Title: TG 16:0_16:0_22:6

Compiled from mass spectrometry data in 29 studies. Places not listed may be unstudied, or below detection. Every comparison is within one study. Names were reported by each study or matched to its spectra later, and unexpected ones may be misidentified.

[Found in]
- basal ganglia (Mus musculus): 2 studies
- cerebellum (Mus musculus): 2 studies
- cerebral cortex (Mus musculus): 2 studies
- hippocampus (Mus musculus): 2 studies
- hypothalamus (Mus musculus): 2 studies
- medulla (Mus musculus): 2 studies
- midbrain (Mus musculus): 2 studies
- olfactory bulb (Mus musculus): 2 studies
- pons (Mus musculus): 2 studies
- thalamus (Mus musculus): 2 studies
- liver (Mus musculus): 2 studies
- blood plasma (Rattus norvegicus): 2 studies
- skeletal muscle (Danio rerio): 1 study
- bone (Homo sapiens): 1 study
- HCT116 spheroids (Homo sapiens): 1 study
- HT-29 spheroids (Homo sapiens): 1 study
- U2OS cells (Homo sapiens): 1 study
- blood plasma (Homo sapiens): 1 study
- adipocyte spheroids (Homo sapiens): 1 study
- white adipose tissue (Homo sapiens): 1 study
- juvenile whole animal (Metacarcinus magister): 1 study
- adrenal gland (Mus musculus): 1 study
- brain (Mus musculus): 1 study
- brown adipose tissue (Mus musculus): 1 study
- eye (Mus musculus): 1 study
- kidney (Mus musculus): 1 study
- skeletal muscle (Mus musculus): 1 study
- small intestine (Mus musculus): 1 study
- testis (Mus musculus): 1 study
- retina (Mus musculus): 1 study
- ear skin (Mus musculus): 1 study
- lung airways (Mus musculus): 1 study
- lung (Mus musculus): 1 study
- lung (Mus musculus with Mycobacterium tuberculosis): 1 study
- adipose tissue (Mus musculus): 1 study
- blood plasma (Mus musculus): 1 study
- inguinal adipose tissue (Mus musculus): 1 study
- perigonadal adipose tissue (Mus musculus): 1 study
- heart (Mus musculus): 1 study
- liver tumor (Mus musculus): 1 study
- CD8+ T cells (Mus musculus): 1 study
- pancreatic tumor cancer cells (Mus musculus): 1 study
- bone marrow-derived macrophages (Mus musculus): 1 study
- perigonadal white adipose tissue (Mus musculus): 1 study
- blood serum (Rattus norvegicus): 1 study
- hippocampus (Rattus norvegicus): 1 study
- gastrocnemius muscle (Rattus norvegicus): 1 study
- heart (Rattus norvegicus): 1 study
- kidney (Rattus norvegicus): 1 study
- lung (Rattus norvegicus): 1 study
- liver (Rattus norvegicus): 1 study

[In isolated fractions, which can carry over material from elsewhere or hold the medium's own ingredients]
- heart, mitochondria (Mus musculus): 1 study
- skeletal muscle, mitochondria (Mus musculus): 1 study
- blood plasma, lipoprotein fractions (Mus musculus): 1 study

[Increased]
- bone marrow-derived macrophages from mice | LPS plus IFNγ vs untreated | 8.8-fold (n=4)
- human MiaPaCa-2 pancreatic cancer cells | mFOLFIRINOX for 24 h vs vehicle | 3.3-fold (n=3)
- human U2OS osteosarcoma cells expressing Dmr-PERK | dimerizer (8 h) vs untreated | 1.6-fold (n=3)
- human U2OS osteosarcoma cells expressing Dmr-PERK | dimerizer (24 h) vs untreated | 2.6-fold (n=3)

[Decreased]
- blood plasma of rats fed a high-fat diet | after meal vs before meal, high-fat diet | 1.9-fold (n=10)
- blood plasma of rats fed a high-fat diet vs blood plasma of rats fed a low-fat control diet | high-fat diet vs low-fat control diet, after meal | 1.6-fold (n=10)
- brown adipose tissue of 8-10 week old male C57BL/6J mice | Fads2 knockout vs wild type | 2.4-fold (n=3)
- activated OT-I CD8+ T cells from mice expanded in culture | phosphoethanolamine (5 days) vs control medium | 1.8-fold (n=5)
- ear skin of mice at 10 weeks of age | Spade vs wild type at 10 weeks | 8.6-fold (n=3)
- microdissected lung airways of adult male BALB/c mice | house dust mite sensitization vs saline, filtered air | 1.6-fold (n=8)
- perigonadal white adipose tissue of adult mice | adipocyte-specific ATGL knockout vs control | 3-fold (n=4)